**CHLRE_13g580550v5 (Uncharacterized protein) in Chlamydomonas reinhardtii**

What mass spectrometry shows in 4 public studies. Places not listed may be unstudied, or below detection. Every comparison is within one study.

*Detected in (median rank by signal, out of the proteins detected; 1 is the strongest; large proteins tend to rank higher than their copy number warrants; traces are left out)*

- cultured cells; rank 3100 of 9200 (2 studies, 2400 to 3800)

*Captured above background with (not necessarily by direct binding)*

- HA-tagged uL5 pull-down (chloramphenicol) vs untagged control pull-down, in anti-HA pull-downs from Chlamydomonas reinhardtii cells: quantified only in uL5 chloramphenicol (n=3)
- uL5c-HA pull-down vs untagged control, both at 25 °C, in anti-HA pull-downs of plastid ribosomes (uL5c-HA) from Chlamydomonas reinhardtii CC-1690 cells vs anti-HA pull-downs from Chlamydomonas reinhardtii CC-1690 cells without HA-tagged protein: quantified only in L5-HA 25C (n=3)